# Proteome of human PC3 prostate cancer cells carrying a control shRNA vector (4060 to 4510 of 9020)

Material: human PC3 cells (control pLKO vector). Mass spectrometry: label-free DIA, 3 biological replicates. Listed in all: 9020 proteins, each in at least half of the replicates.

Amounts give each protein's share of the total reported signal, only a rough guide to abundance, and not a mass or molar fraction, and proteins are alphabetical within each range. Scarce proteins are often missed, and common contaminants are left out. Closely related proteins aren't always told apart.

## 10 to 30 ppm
- AAMP, Angio-associated migratory cell protein [Q13685]
- AAR2, Protein AAR2 homolog [Q9Y312]
- ABCB6, ATP-binding cassette sub-family B member 6 [Q9NP58]
- ABHD6, Monoacylglycerol lipase ABHD6 [Q9BV23]
- ABT1, Activator of basal transcription 1 [Q9ULW3]
- AGAP1, Arf-GAP with GTPase, ANK repeat and PH domain-containing protein 1 [Q9UPQ3]
- AIF1L, Allograft inflammatory factor 1-like [Q9BQI0]
- AKAP13, A-kinase anchor protein 13 [Q12802]
- AKT1, RAC-alpha serine/threonine-protein kinase [P31749]
- ALDH3B1, Aldehyde dehydrogenase family 3 member B1 [P43353]
- ALG11, GDP-Man:Man(3)GlcNAc(2)-PP-Dol alpha-1,2-mannosyltransferase [Q2TAA5]
- ALG12, Dol-P-Man:Man(7)GlcNAc(2)-PP-Dol alpha-1,6-mannosyltransferase [Q9BV10]
- ALG9, Alpha-1,2-mannosyltransferase ALG9 [Q9H6U8]
- ALKBH4, Alpha-ketoglutarate-dependent dioxygenase alkB homolog 4 [Q9NXW9]
- ANKRD13A, Ankyrin repeat domain-containing protein 13A [Q8IZ07]
- AP1S3, AP-1 complex subunit sigma-3 [Q96PC3]
- APAF1, Apoptotic protease-activating factor 1 [O14727]
- APOE, Apolipoprotein E [P02649]
- ARHGAP27, Rho GTPase-activating protein 27 [Q6ZUM4]
- ARHGEF10, Rho guanine nucleotide exchange factor 10 [O15013]
- ARHGEF18, Rho guanine nucleotide exchange factor 18 [Q6ZSZ5]
- ARID2, AT-rich interactive domain-containing protein 2 [Q68CP9]
- ARL6, ADP-ribosylation factor-like protein 6 [Q9H0F7]
- ARL6IP1, ADP-ribosylation factor-like protein 6-interacting protein 1 [Q15041]
- ASCC1, Activating signal cointegrator 1 complex subunit 1 [Q8N9N2]
- ASMTL, Probable bifunctional dTTP/UTP pyrophosphatase/methyltransferase protein [O95671]
- ASPSCR1, Tether containing UBX domain for GLUT4 [Q9BZE9]
- ATG101, Autophagy-related protein 101 [Q9BSB4]
- ATG13, Autophagy-related protein 13 [O75143]
- ATG2B, Autophagy-related protein 2 homolog B [Q96BY7]
- ATG4B, Cysteine protease ATG4B [Q9Y4P1]
- ATG9A, Autophagy-related protein 9A [Q7Z3C6]
- ATP11C, Phospholipid-transporting ATPase IG [Q8NB49]
- ATP13A3, Polyamine-transporting ATPase 13A3 [Q9H7F0]
- AXL, Tyrosine-protein kinase receptor UFO [P30530]
- BAG1, BAG family molecular chaperone regulator 1 [Q99933]
- BCAR1, Breast cancer anti-estrogen resistance protein 1 [P56945]
- BCKDK, Branched-chain alpha-ketoacid dehydrogenase kinase [O14874]
- BCL10, B-cell lymphoma/leukemia 10 [O95999]
- BICD2, Protein bicaudal D homolog 2 [Q8TD16]
- BLOC1S6, Biogenesis of lysosome-related organelles complex 1 subunit 6 [Q9UL45]
- BPGM, Bisphosphoglycerate mutase [P07738]
- BRAF, Serine/threonine-protein kinase B-raf [P15056]
- BRCC3, Lys-63-specific deubiquitinase BRCC36 [P46736]
- BRD2, Bromodomain-containing protein 2 [P25440]
- BRD8, Bromodomain-containing protein 8 [Q9H0E9]
- BSCL2, Seipin [Q96G97]
- BTN2A1, Butyrophilin subfamily 2 member A1 [Q7KYR7]
- C11orf98, Uncharacterized protein C11orf98 [E9PRG8]
- C17orf75, Protein Njmu-R1 [Q9HAS0]
- C19orf25, UPF0449 protein C19orf25 [Q9UFG5]
- C2CD2L, Phospholipid transfer protein C2CD2L [O14523]
- C2CD5, C2 domain-containing protein 5 [Q86YS7]
- C2orf49, Ashwin [Q9BVC5]
- C8orf33, UPF0488 protein C8orf33 [Q9H7E9]
- CALB2, Calretinin [P22676]
- CAMSAP3, Calmodulin-regulated spectrin-associated protein 3 [Q9P1Y5]
- CAND2, Cullin-associated NEDD8-dissociated protein 2 [O75155]
- CAPN7, Calpain-7 [Q9Y6W3]
- CARS2, Probable cysteine--tRNA ligase, mitochondrial [Q9HA77]
- CCDC86, Coiled-coil domain-containing protein 86 [Q9H6F5]
- CCDC9, Coiled-coil domain-containing protein 9 [Q9Y3X0]
- CCDC93, Coiled-coil domain-containing protein 93 [Q567U6]
- CCNL1, Cyclin-L1 [Q9UK58]
- CCZ1B/CCZ1, Vacuolar fusion protein CCZ1 homolog B [P86790]
- CDC37L1, Hsp90 co-chaperone Cdc37-like 1 [Q7L3B6]
- CDC40, Pre-mRNA-processing factor 17 [O60508]
- CDC42EP1, Cdc42 effector protein 1 [Q00587]
- CDC73, Parafibromin [Q6P1J9]
- CDH1, Cadherin-1 [P12830]
- CDKAL1, Threonylcarbamoyladenosine tRNA methylthiotransferase [Q5VV42]
- CDKN2AIPNL, CDKN2AIP N-terminal-like protein [Q96HQ2]
- CDS2, Phosphatidate cytidylyltransferase 2 [O95674]
- CEBPB, CCAAT/enhancer-binding protein beta [P17676]
- CENPC, Centromere protein C [Q03188]
- CFAP298, Cilia- and flagella-associated protein 298 [P57076]
- CFAP418, Cilia- and flagella-associated protein 418 [Q96NL8]
- CGAS, Cyclic GMP-AMP synthase [Q8N884]
- CHKA, Choline kinase alpha [P35790]
- CHMP4A, Charged multivesicular body protein 4a [Q9BY43]
- CHMP6, Charged multivesicular body protein 6 [Q96FZ7]
- CHRAC1, Chromatin accessibility complex protein 1 [Q9NRG0]
- CLCC1, Chloride channel CLIC-like protein 1 [Q96S66]
- CLDND1, Claudin domain-containing protein 1 [Q9NY35]
- CNOT7, CCR4-NOT transcription complex subunit 7 [Q9UIV1]
- COL12A1, Collagen alpha-1(XII) chain [Q99715]
- COMMD5, COMM domain-containing protein 5 [Q9GZQ3]
- CORO2A, Coronin-2A [Q92828]
- COX15, Heme A synthase COX15 [Q7KZN9]
- CPS1, Carbamoyl-phosphate synthase [ammonia], mitochondrial [P31327]
- CREG1, Protein CREG1 [O75629]
- CRYBG1, Beta/gamma crystallin domain-containing protein 1 [Q9Y4K1]
- CSNK1E, Casein kinase I isoform epsilon [P49674]
- CTHRC1, Collagen triple helix repeat-containing protein 1 [Q96CG8]
- CTNNBIP1, Beta-catenin-interacting protein 1 [Q9NSA3]
- CTR9, RNA polymerase-associated protein CTR9 homolog [Q6PD62]
- CWC22, Pre-mRNA-splicing factor CWC22 homolog [Q9HCG8]
- CXADR, Coxsackievirus and adenovirus receptor [P78310]
- CYP2S1, Cytochrome P450 2S1 [Q96SQ9]
- DAG1, Dystroglycan 1 [Q14118]
- DBR1, Lariat debranching enzyme [Q9UK59]
- DCAF13, DDB1- and CUL4-associated factor 13 [Q9NV06]
- DCBLD2, Discoidin, CUB and LCCL domain-containing protein 2 [Q96PD2]
- DCP1A, mRNA-decapping enzyme 1A [Q9NPI6]
- DDHD2, Triacylglycerol hydrolase DDHD2 [O94830]
- DDX60, Probable ATP-dependent RNA helicase DDX60 [Q8IY21]
- DENND3, DENN domain-containing protein 3 [A2RUS2]
- DENND6A, Protein DENND6A [Q8IWF6]
- DGKA, Diacylglycerol kinase alpha [P23743]
- DHCR24, Delta(24)-sterol reductase [Q15392]
- DHFR, Dihydrofolate reductase [P00374]
- DHODH, Dihydroorotate dehydrogenase (quinone), mitochondrial [Q02127]
- DIS3L, DIS3-like exonuclease 1 [Q8TF46]
- DIS3L2, DIS3-like exonuclease 2 [Q8IYB7]
- DLG3, Disks large homolog 3 [Q92796]
- DLG5, Disks large homolog 5 [Q8TDM6]
- DLGAP4, Disks large-associated protein 4 [Q9Y2H0]
- DMXL1, DmX-like protein 1 [Q9Y485]
- DNAJC17, DnaJ homolog subfamily C member 17 [Q9NVM6]
- DNAJC19, Mitochondrial import inner membrane translocase subunit TIM14 [Q96DA6]
- DNAJC5, DnaJ homolog subfamily C member 5 [Q9H3Z4]
- DNMBP, Dynamin-binding protein [Q6XZF7]
- DOCK1, Dedicator of cytokinesis protein 1 [Q14185]
- DPYSL4, Dihydropyrimidinase-related protein 4 [O14531]
- DYSF, Dysferlin [O75923]
- ECD, Protein ecdysoneless homolog [O95905]
- EDIL3, EGF-like repeat and discoidin I-like domain-containing protein 3 [O43854]
- EFNB1, Ephrin-B1 [P98172]
- EHBP1, EH domain-binding protein 1 [Q8NDI1]
- ELP4, Elongator complex protein 4 [Q96EB1]
- ENDOD1, Endonuclease domain-containing 1 protein [O94919]
- EPHB2, Ephrin type-B receptor 2 [P29323]
- EPHB4, Ephrin type-B receptor 4 [P54760]
- ERAP2, Endoplasmic reticulum aminopeptidase 2 [Q6P179]
- ERGIC2, Endoplasmic reticulum-Golgi intermediate compartment protein 2 [Q96RQ1]
- ETFDH, Electron transfer flavoprotein-ubiquinone oxidoreductase, mitochondrial [Q16134]
- EVPL, Envoplakin [Q92817]
- EXOG, Nuclease EXOG, mitochondrial [Q9Y2C4]
- FADS1, Acyl-CoA (8-3)-desaturase [O60427]
- FAM171A2, Protein FAM171A2 [A8MVW0]
- FAM210A, Protein FAM210A [Q96ND0]
- FBXO22, F-box only protein 22 [Q8NEZ5]
- FBXO7, F-box only protein 7 [Q9Y3I1]
- FCHO2, F-BAR domain only protein 2 [Q0JRZ9]
- FGF2, Fibroblast growth factor 2 [P09038]
- FHL3, Four and a half LIM domains protein 3 [Q13643]
- FKBP14, Peptidyl-prolyl cis-trans isomerase FKBP14 [Q9NWM8]
- FLAD1, FAD synthase [Q8NFF5]
- FMNL2, Formin-like protein 2 [Q96PY5]
- FNBP1L, Formin-binding protein 1-like [Q5T0N5]
- FNBP4, Formin-binding protein 4 [Q8N3X1]
- FNDC3A, Fibronectin type-III domain-containing protein 3A [Q9Y2H6]
- FOSL1, Fos-related antigen 1 [P15407]
- FZD6, Frizzled-6 [O60353]
- GCC2, GRIP and coiled-coil domain-containing protein 2 [Q8IWJ2]
- GGA2, ADP-ribosylation factor-binding protein GGA2 [Q9UJY4]
- GLA, Alpha-galactosidase A [P06280]
- GNB4, Guanine nucleotide-binding protein subunit beta-4 [Q9HAV0]
- GOLT1B, Vesicle transport protein GOT1B [Q9Y3E0]
- GPALPP1, GPALPP motifs-containing protein 1 [Q8IXQ4]
- GPATCH11, G patch domain-containing protein 11 [Q8N954]
- GPATCH8, G patch domain-containing protein 8 [Q9UKJ3]
- GPC4, Glypican-4 [O75487]
- GPCPD1, Glycerophosphocholine phosphodiesterase GPCPD1 [Q9NPB8]
- GSTZ1, Maleylacetoacetate isomerase [O43708]
- GTF3C2, General transcription factor 3C polypeptide 2 [Q8WUA4]
- GTF3C3, General transcription factor 3C polypeptide 3 [Q9Y5Q9]
- GTPBP3, 5-taurinomethyluridine-[tRNA] synthase subunit GTPB3, mitochondrial [Q969Y2]
- HAUS5, HAUS augmin-like complex subunit 5 [O94927]
- HDAC6, Protein deacetylase HDAC6 [Q9UBN7]
- HDAC8, Histone deacetylase 8 [Q9BY41]
- HEATR6, HEAT repeat-containing protein 6 [Q6AI08]
- HELZ2, 3'-5' exoribonuclease HELZ2 [Q9BYK8]
- HEXIM1, Protein HEXIM1 [O94992]
- HLA-E, HLA class I histocompatibility antigen, alpha chain E [P13747]
- HMG20A, High mobility group protein 20A [Q9NP66]
- HMGN5, High mobility group nucleosome-binding domain-containing protein 5 [P82970]
- HOMER3, Homer protein homolog 3 [Q9NSC5]
- HOXB13, Homeobox protein Hox-B13 [Q92826]
- HPS3, BLOC-2 complex member HPS3 [Q969F9]
- HPS5, BLOC-2 complex member HPS5 [Q9UPZ3]
- HS1BP3, HCLS1-binding protein 3 [Q53T59]
- HS2ST1, Heparan sulfate 2-O-sulfotransferase 1 [Q7LGA3]
- HSF1, Heat shock factor protein 1 [Q00613]
- HYCC1, Hyccin [Q9BYI3]
- IFIT2, Interferon-induced protein with tetratricopeptide repeats 2 [P09913]
- IFRD2, Interferon-related developmental regulator 2 [Q12894]
- IFT22, Intraflagellar transport protein 22 homolog [Q9H7X7]
- IFT46, Intraflagellar transport protein 46 homolog [Q9NQC8]
- IKBIP, Inhibitor of nuclear factor kappa-B kinase-interacting protein [Q70UQ0]
- ILKAP, Integrin-linked kinase-associated serine/threonine phosphatase 2C [Q9H0C8]
- IMPACT, Protein IMPACT [Q9P2X3]
- INIP, SOSS complex subunit C [Q9NRY2]
- INTS1, Integrator complex subunit 1 [Q8N201]
- INTS6, Integrator complex subunit 6 [Q9UL03]
- IQGAP3, Ras GTPase-activating-like protein IQGAP3 [Q86VI3]
- IQSEC1, IQ motif and SEC7 domain-containing protein 1 [Q6DN90]
- ITGB8, Integrin beta-8 [P26012]
- KATNA1, Katanin p60 ATPase-containing subunit A1 [O75449]
- KCNMA1, Calcium-activated potassium channel subunit alpha-1 [Q12791]
- KCTD3, BTB/POZ domain-containing protein KCTD3 [Q9Y597]
- KDM2A, Lysine-specific demethylase 2A [Q9Y2K7]
- KIAA1191, Putative monooxygenase p33MONOX [Q96A73]
- KIAA1217, Sickle tail protein homolog [Q5T5P2]
- KIF11, Kinesin-like protein KIF11 [P52732]
- KIF1C, Kinesin-like protein KIF1C [O43896]
- KIF2C, Kinesin-like protein KIF2C [Q99661]
- KIF3A, Kinesin-like protein KIF3A [Q9Y496]
- KIF3B, Kinesin-like protein KIF3B [O15066]
- KIF4A, Chromosome-associated kinesin KIF4A [O95239]
- KIFAP3, Kinesin-associated protein 3 [Q92845]
- KLHDC4, Kelch domain-containing protein 4 [Q8TBB5]
- KNSTRN, Small kinetochore-associated protein [Q9Y448]
- KTI12, Protein KTI12 homolog [Q96EK9]
- LEMD3, Inner nuclear membrane protein Man1 [Q9Y2U8]
- LGMN, Legumain [Q99538]
- LHPP, Phospholysine phosphohistidine inorganic pyrophosphate phosphatase [Q9H008]
- LIN9, Protein lin-9 homolog [Q5TKA1]
- LMF2, Lipase maturation factor 2 [Q9BU23]
- LOXL1, Lysyl oxidase homolog 1 [Q08397]
- LPIN3, Phosphatidate phosphatase LPIN3 [Q9BQK8]
- LRP8, Low-density lipoprotein receptor-related protein 8 [Q14114]
- LSM14A, Protein LSM14 homolog A [Q8ND56]
- LSR, Lipolysis-stimulated lipoprotein receptor [Q86X29]
- LUZP1, Leucine zipper protein 1 [Q86V48]
- MAD2L1, Mitotic spindle assembly checkpoint protein MAD2A [Q13257]
- MAK16, Protein MAK16 homolog [Q9BXY0]
- MAP3K7, Mitogen-activated protein kinase kinase kinase 7 [O43318]
- MAP7, Ensconsin [Q14244]
- MARS2, Methionine--tRNA ligase, mitochondrial [Q96GW9]
- MCRS1, Microspherule protein 1 [Q96EZ8]
- MDN1, Midasin [Q9NU22]
- MED14, Mediator of RNA polymerase II transcription subunit 14 [O60244]
- MED24, Mediator of RNA polymerase II transcription subunit 24 [O75448]
- MED4, Mediator of RNA polymerase II transcription subunit 4 [Q9NPJ6]
- METTL2B, tRNA N(3)-cytidine methyltransferase METTL2B [Q6P1Q9]
- MFF, Mitochondrial fission factor [Q9GZY8]
- MFN1, Mitofusin-1 [Q8IWA4]
- MGAT2, Alpha-1,6-mannosyl-glycoprotein 2-beta-N-acetylglucosaminyltransferase [Q10469]
- MGMT, Methylated-DNA--protein-cysteine methyltransferase [P16455]
- Mgu, Uroporphyrinogen-III synthase [P10746]
- MIDEAS, Mitotic deacetylase-associated SANT domain protein [Q6PJG2]
- MKKS, Alternative protein MKKS [Q9HB66]
- MLH1, DNA mismatch repair protein Mlh1 [P40692]
- MLLT1, Protein ENL [Q03111]
- MORC3, MORC family CW-type zinc finger protein 3 [Q14149]
- MORF4L1, Mortality factor 4-like protein 1 [Q9UBU8]
- MORF4L2, Mortality factor 4-like protein 2 [Q15014]
- MRPL24, Large ribosomal subunit protein uL24m [Q96A35]
- MRPL34, Large ribosomal subunit protein bL34m [Q9BQ48]
- MRPL4, Large ribosomal subunit protein uL4m [Q9BYD3]
- MRPL54, Large ribosomal subunit protein mL54 [Q6P161]
- MRPS12, Small ribosomal subunit protein uS12m [O15235]
- MRRF, Ribosome-recycling factor, mitochondrial [Q96E11]
- MT-ND1, NADH-ubiquinone oxidoreductase chain 1 [P03886]
- MTA3, Metastasis-associated protein MTA3 [Q9BTC8]
- MTM1, Myotubularin [Q13496]
- MTMR2, Phosphatidylinositol-3,5-bisphosphate 3-phosphatase MTMR2 [Q13614]
- MTMR6, Phosphatidylinositol-3,5-bisphosphate 3-phosphatase MTMR6 [Q9Y217]
- MYD88, Myeloid differentiation primary response protein MyD88 [Q99836]
- MYH14, Myosin-14 [Q7Z406]
- MYL4, Myosin light chain 4 [P12829]
- NAA16, N-alpha-acetyltransferase 16, NatA auxiliary subunit [Q6N069]
- NAA40, N-alpha-acetyltransferase 40 [Q86UY6]
- NCKIPSD, NCK-interacting protein with SH3 domain [Q9NZQ3]
- NDE1, Nuclear distribution protein nudE homolog 1 [Q9NXR1]
- NDUFA6, NADH dehydrogenase [ubiquinone] 1 alpha subcomplex subunit 6 [P56556]
- NECAP1, Adaptin ear-binding coat-associated protein 1 [Q8NC96]
- NEGR1, Neuronal growth regulator 1 [Q7Z3B1]
- NEK7, Serine/threonine-protein kinase Nek7 [Q8TDX7]
- NEPRO, Nucleolus and neural progenitor protein [Q6NW34]
- NF2, Merlin [P35240]
- NFATC2IP, NFATC2-interacting protein [Q8NCF5]
- NFXL1, NF-X1-type zinc finger protein NFXL1 [Q6ZNB6]
- NGDN, Neuroguidin [Q8NEJ9]
- NIBAN1, Protein Niban 1 [Q9BZQ8]
- NKIRAS1, NF-kappa-B inhibitor-interacting Ras-like protein 1 [Q9NYS0]
- NOL3, Nucleolar protein 3 [O60936]
- NPEPL1, Probable aminopeptidase NPEPL1 [Q8NDH3]
- NRBP2, Nuclear receptor-binding protein 2 [Q9NSY0]
- NSUN4, 5-cytosine rRNA methyltransferase NSUN4 [Q96CB9]
- NTMT1, N-terminal Xaa-Pro-Lys N-methyltransferase 1 [Q9BV86]
- NUDT9, ADP-ribose pyrophosphatase, mitochondrial [Q9BW91]
- ODR4, Protein odr-4 homolog [Q5SWX8]
- ORC1, Origin recognition complex subunit 1 [Q13415]
- OSBPL6, Oxysterol-binding protein-related protein 6 [Q9BZF3]
- OTUD7B, OTU domain-containing protein 7B [Q6GQQ9]
- P2RX4, P2X purinoceptor 4 [Q99571]
- P4HTM, Transmembrane prolyl 4-hydroxylase [Q9NXG6]
- PAIP2, Polyadenylate-binding protein-interacting protein 2 [Q9BPZ3]
- PANK2, Pantothenate kinase 2, mitochondrial [Q9BZ23]
- PANK3, Pantothenate kinase 3 [Q9H999]
- PARP14, Protein mono-ADP-ribosyltransferase PARP14 [Q460N5]
- PAXBP1, PAX3- and PAX7-binding protein 1 [Q9Y5B6]
- PCIF1, mRNA (2'-O-methyladenosine-N(6)-)-methyltransferase [Q9H4Z3]
- PDZD8, PDZ domain-containing protein 8 [Q8NEN9]
- PECR, Peroxisomal trans-2-enoyl-CoA reductase [Q9BY49]
- PGPEP1, Pyroglutamyl-peptidase 1 [Q9NXJ5]
- PHF14, PHD finger protein 14 [O94880]
- PHF23, PHD finger protein 23 [Q9BUL5]
- PIK3CA, Phosphatidylinositol 4,5-bisphosphate 3-kinase catalytic subunit alpha isoform [P42336]
- PIP5K1A, Phosphatidylinositol 4-phosphate 5-kinase type-1 alpha [Q99755]
- PKIB, cAMP-dependent protein kinase inhibitor beta [Q9C010]
- PLA2G4A, Cytosolic phospholipase A2 [P47712]
- PLEKHA5, Pleckstrin homology domain-containing family A member 5 [Q9HAU0]
- PLEKHA6, Pleckstrin homology domain-containing family A member 6 [Q9Y2H5]
- PLEKHG3, Pleckstrin homology domain-containing family G member 3 [A1L390]
- PMF1, Polyamine-modulated factor 1 [Q6P1K2]
- POGLUT2, Protein O-glucosyltransferase 2 [Q6UW63]
- POLR1E, DNA-directed RNA polymerase I subunit RPA49 [Q9GZS1]
- POLR3E, DNA-directed RNA polymerase III subunit RPC5 [Q9NVU0]
- POMGNT1, Protein O-linked-mannose beta-1,2-N-acetylglucosaminyltransferase 1 [Q8WZA1]
- PPFIBP1, Liprin-beta-1 [Q86W92]
- PPP2R2D, Serine/threonine-protein phosphatase 2A 55 kDa regulatory subunit B delta isoform [Q66LE6]
- PRKAR1B, cAMP-dependent protein kinase type I-beta regulatory subunit [P31321]
- PRKD1, Serine/threonine-protein kinase D1 [Q15139]
- PRPF39, Pre-mRNA-processing factor 39 [Q86UA1]
- PSEN1, Presenilin-1 [P49768]
- PSMB9, Proteasome subunit beta type-9 [P28065]
- PTCD1, Pentatricopeptide repeat-containing protein 1, mitochondrial [O75127]
- PTPRJ, Receptor-type tyrosine-protein phosphatase eta [Q12913]
- PTS, 6-pyruvoyl tetrahydrobiopterin synthase [Q03393]
- PTX3, Pentraxin-related protein PTX3 [P26022]
- PUSL1, tRNA pseudouridine synthase-like 1 [Q8N0Z8]
- PVR, Poliovirus receptor [P15151]
- RAB27A, Ras-related protein Rab-27A [P51159]
- RAB30, Ras-related protein Rab-30 [Q15771]
- RAB43, Ras-related protein Rab-43 [Q86YS6]
- RAD50, DNA repair protein RAD50 [Q92878]
- RALGPS2, Ras-specific guanine nucleotide-releasing factor RalGPS2 [Q86X27]
- RANBP10, Ran-binding protein 10 [Q6VN20]
- RBM7, RNA-binding protein 7 [Q9Y580]
- RBPJ, Recombining binding protein suppressor of hairless [Q06330]
- RBSN, Rabenosyn-5 [Q9H1K0]
- RCC1L, RCC1-like G exchanging factor-like protein [Q96I51]
- REPS2, RalBP1-associated Eps domain-containing protein 2 [Q8NFH8]
- RFX1, MHC class II regulatory factor RFX1 [P22670]
- RIPOR1, Rho family-interacting cell polarization regulator 1 [Q6ZS17]
- RND3, Rho-related GTP-binding protein RhoE [P61587]
- RNF113A, E3 ubiquitin-protein ligase RNF113A [O15541]
- RNF20, E3 ubiquitin-protein ligase BRE1A [Q5VTR2]
- RNF40, E3 ubiquitin-protein ligase BRE1B [O75150]
- RPS6KA4, Ribosomal protein S6 kinase alpha-4 [O75676]
- RRP8, Ribosomal RNA-processing protein 8 [O43159]
- RSRC1, Serine/Arginine-related protein 53 [Q96IZ7]
- RTL8A, Retrotransposon Gag-like protein 8A [Q9BWD3]
- SDC1, Syndecan-1 [P18827]
- SDCBP, Syntenin-1 [O00560]
- SDF2, Stromal cell-derived factor 2 [Q99470]
- SDHAF4, Succinate dehydrogenase assembly factor 4, mitochondrial [Q5VUM1]
- SEC22A, Vesicle-trafficking protein SEC22a [Q96IW7]
- SEPTIN5, Septin-5 [Q99719]
- SETD7, Histone-lysine N-methyltransferase SETD7 [Q8WTS6]
- SFT2D3, Vesicle transport protein SFT2C [Q587I9]
- SH3D19, SH3 domain-containing protein 19 [Q5HYK7]
- SH3PXD2B, SH3 and PX domain-containing protein 2B [A1X283]
- SHC1, SHC-transforming protein 1 [P29353]
- SIAE, Sialate O-acetylesterase [Q9HAT2]
- SIRT5, NAD-dependent protein deacylase sirtuin-5, mitochondrial [Q9NXA8]
- SLC35F2, Solute carrier family 35 member F2 [Q8IXU6]
- SLC38A2, Sodium-coupled neutral amino acid symporter 2 [Q96QD8]
- SLC41A3, Solute carrier family 41 member 3 [Q96GZ6]
- SLC7A11, Cystine/glutamate transporter [Q9UPY5]
- SNAP47, Synaptosomal-associated protein 47 [Q5SQN1]
- SNF8, Vacuolar-sorting protein SNF8 [Q96H20]
- SNIP1, Smad nuclear-interacting protein 1 [Q8TAD8]
- SNX17, Sorting nexin-17 [Q15036]
- SPAST, Spastin [Q9UBP0]
- SPNS1, Protein spinster homolog 1 [Q9H2V7]
- SPTBN2, Spectrin beta chain, non-erythrocytic 2 [O15020]
- SPTY2D1, Protein SPT2 homolog [Q68D10]
- ST3GAL4, CMP-N-acetylneuraminate-beta-galactosamide-alpha-2,3-sialyltransferase 4 [Q11206]
- STAU2, Double-stranded RNA-binding protein Staufen homolog 2 [Q9NUL3]
- STIM2, Stromal interaction molecule 2 [Q9P246]
- STK25, Serine/threonine-protein kinase 25 [O00506]
- STK38L, Serine/threonine-protein kinase 38-like [Q9Y2H1]
- STRN4, Striatin-4 [Q9NRL3]
- STX17, Syntaxin-17 [P56962]
- STXBP5, Syntaxin-binding protein 5 [Q5T5C0]
- SVIL, Supervillin [O95425]
- TAF9, Transcription initiation factor TFIID subunit 9 [Q16594]
- TAP2, Antigen peptide transporter 2 [Q03519]
- TARBP2, RISC-loading complex subunit TARBP2 [Q15633]
- TBC1D13, TBC1 domain family member 13 [Q9NVG8]
- TBC1D25, TBC1 domain family member 25 [Q3MII6]
- TBCEL, Tubulin-specific chaperone cofactor E-like protein [Q5QJ74]
- TCP11L1, T-complex protein 11-like protein 1 [Q9NUJ3]
- TDP2, Tyrosyl-DNA phosphodiesterase 2 [O95551]
- TECPR2, Tectonin beta-propeller repeat-containing protein 2 [O15040]
- TELO2, Telomere length regulation protein TEL2 homolog [Q9Y4R8]
- TGFBR2, TGF-beta receptor type-2 [P37173]
- THADA, tRNA (32-2'-O)-methyltransferase regulator THADA [Q6YHU6]
- THAP12, 52 kDa repressor of the inhibitor of the protein kinase [O43422]
- THEM4, Acyl-coenzyme A thioesterase THEM4 [Q5T1C6]
- TJAP1, Tight junction-associated protein 1 [Q5JTD0]
- TK2, Thymidine kinase 2, mitochondrial [O00142]
- TLE1, Transducin-like enhancer protein 1 [Q04724]
- TMED4, Transmembrane emp24 domain-containing protein 4 [Q7Z7H5]
- TMEM101, Transmembrane protein 101 [Q96IK0]
- TMEM192, Transmembrane protein 192 [Q8IY95]
- TMEM41A, Transmembrane protein 41A [Q96HV5]
- TMUB1, Transmembrane and ubiquitin-like domain-containing protein 1 [Q9BVT8]
- TMUB2, Transmembrane and ubiquitin-like domain-containing protein 2 [Q71RG4]
- TNFRSF21, Tumor necrosis factor receptor superfamily member 21 [O75509]
- TOLLIP, Toll-interacting protein [Q9H0E2]
- TOM1L1, TOM1-like protein 1 [O75674]
- TPX2, Targeting protein for Xklp2 [Q9ULW0]
- TRAF2, TNF receptor-associated factor 2 [Q12933]
- TRAPPC2L, Trafficking protein particle complex subunit 2-like protein [Q9UL33]
- TRIM11, E3 ubiquitin-protein ligase TRIM11 [Q96F44]
- TRIM2, Tripartite motif-containing protein 2 [Q9C040]
- TRIM24, Transcription intermediary factor 1-alpha [O15164]
- TRIM3, Tripartite motif-containing protein 3 [O75382]
- TRIM47, E3 ubiquitin-protein ligase TRIM47 [Q96LD4]
- TRIM65, E3 ubiquitin-protein ligase TRIM65 [Q6PJ69]
- TRIO, Triple functional domain protein [O75962]
- TRIP4, Activating signal cointegrator 1 [Q15650]
- TRMT11, tRNA (guanine(10)-N(2))-methyltransferase TRMT11 [Q7Z4G4]
- TRMT2A, tRNA (uracil-5-)-methyltransferase homolog A [Q8IZ69]
- TRUB1, Pseudouridylate synthase TRUB1 [Q8WWH5]
- TSC2, Tuberin [P49815]
- TTC28, Tetratricopeptide repeat protein 28 [Q96AY4]
- TTI1, TELO2-interacting protein 1 homolog [O43156]
- TTL, Tubulin--tyrosine ligase [Q8NG68]
- UAP1L1, UDP-N-acetylhexosamine pyrophosphorylase-like protein 1 [Q3KQV9]
- UBE2G1, Ubiquitin-conjugating enzyme E2 G1 [P62253]
- UBE4B, Ubiquitin conjugation factor E4 B [O95155]
- UBIAD1, UbiA prenyltransferase domain-containing protein 1 [Q9Y5Z9]
- UBR2, E3 ubiquitin-protein ligase UBR2 [Q8IWV8]
- UHRF2, E3 ubiquitin-protein ligase UHRF2 [Q96PU4]
- USP32, Ubiquitin carboxyl-terminal hydrolase 32 [Q8NFA0]
- USP48, Ubiquitin carboxyl-terminal hydrolase 48 [Q86UV5]
- UTP23, rRNA-processing protein UTP23 homolog [Q9BRU9]
- UTP25, U3 small nucleolar RNA-associated protein 25 homolog [Q68CQ4]
- VMA22, Vacuolar ATPase assembly protein VMA22 [Q96NT0]
- VPS50, Syndetin [Q96JG6]
- WASHC2A, WASH complex subunit 2A [Q641Q2]
- WDR46, WD repeat-containing protein 46 [O15213]
- WIZ, Protein Wiz [O95785]
- XRCC4, DNA repair protein XRCC4 [Q13426]
- XYLB, Xylulose kinase [O75191]
- YLPM1, YLP motif-containing protein 1 [P49750]
- YY1, Transcriptional repressor protein YY1 [P25490]
- ZC2HC1A, Zinc finger C2HC domain-containing protein 1A [Q96GY0]
- ZC3H7A, Zinc finger CCCH domain-containing protein 7A [Q8IWR0]
- ZFC3H1, Zinc finger C3H1 domain-containing protein [O60293]
- ZMIZ1, Zinc finger MIZ domain-containing protein 1 [Q9ULJ6]
- ZNF318, Zinc finger protein 318 [Q5VUA4]
- ZNF598, E3 ubiquitin-protein ligase ZNF598 [Q86UK7]
- ZNF787, Zinc finger protein 787 [Q6DD87]
- ZZEF1, Zinc finger ZZ-type and EF-hand domain-containing protein 1 [O43149]